Title: Ralgapb (Ral GTPase-activating protein subunit beta) in Rattus norvegicus

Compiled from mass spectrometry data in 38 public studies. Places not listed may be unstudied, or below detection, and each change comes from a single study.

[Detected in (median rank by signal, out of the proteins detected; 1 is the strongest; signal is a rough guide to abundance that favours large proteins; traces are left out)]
- neurointermediate lobe of pituitary [rank 1800 of 7400 (2 studies, 1300 to 2300)]
- lateral septum [rank 1500 of 3800 (1 study)]
- medial prefrontal cortex [rank 1800 of 4500 (1 study)]
- INS-1 cells [rank 1900 of 5000 (1 study)]
- frontal cortex [rank 2100 of 5800 (2 studies, 1900 to 2300)]
- spinal cord [rank 2300 of 6600 (3 studies, 2200 to 2400)]
- hippocampus [rank 2100 of 5200 (6 studies, 1400 to 2700)]
- INS-1 832/13 cells [rank 1700 of 3200 (1 study)]
- PC12 cells [rank 1300 of 1900 (1 study)]
- nucleus accumbens [rank 2300 of 5900 (2 studies, 1400 to 3100)]
- liver [rank 1800 of 3700 (2 studies, 1500 to 2200)]
- spermatids [rank 2000 of 4200 (1 study)]
- INS-1E cells [rank 3100 of 10000 (1 study)]
- spermatocytes [rank 2200 of 4300 (1 study)]
- Sertoli cells [rank 2200 of 4400 (1 study)]
- NR8383 cells [rank 2900 of 6000 (1 study)]
- submandibular gland [rank 2600 of 4700 (1 study)]
- cerebellum molecular layer [rank 3000 of 5100 (1 study)]
- medial amygdala [rank 2900 of 4500 (1 study)]
- kidney [rank 3700 of 7600 (2 studies, 3700 to 3800)]
- right ventricle [rank 3200 of 5300 (1 study)]
- left ventricle [rank 3200 of 5400 (1 study)]
- heart [rank 3500 of 6400 (3 studies, 3000 to 4000)]
- cultured neuronal cells [rank 3600 of 6300 (1 study)]
- cerebellar white matter [rank 3200 of 4900 (1 study)]
- cortical neurons [rank 3100 of 4700 (1 study)]
- glomerulus [rank 3600 of 6200 (1 study)]
- right atrium [rank 3600 of 5700 (1 study)]
- trigeminal ganglion [rank 3300 of 4800 (1 study)]
- left atrium [rank 3600 of 5600 (1 study)]
- kidney tubules [rank 3700 of 5900 (1 study)]
- testis [rank 3800 of 5600 (1 study)]
- bone marrow mesenchymal stromal cells [rank 4500 of 7300 (1 study)]

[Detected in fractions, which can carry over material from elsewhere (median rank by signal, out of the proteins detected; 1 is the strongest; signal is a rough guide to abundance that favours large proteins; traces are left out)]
- INS-1E cells, cytoplasm [rank 2000 of 6800 (1 study)]
- INS-1E cells, membranes [rank 2600 of 9300 (1 study)]

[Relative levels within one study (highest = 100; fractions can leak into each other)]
- fractions of INS-1E cells: cytoplasm 100, membranes 67, whole 57, nucleus 13

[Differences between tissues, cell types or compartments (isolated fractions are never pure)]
- Rattus norvegicus INS-1E cells; nucleus vs total lysate: 4.2-fold lower (n=3)

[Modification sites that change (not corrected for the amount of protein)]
- S359 phosphorylation (P86410): differentiated rat L6 myotubes; hyperosmotic stress vs untreated: 1.7-fold lower (n=3)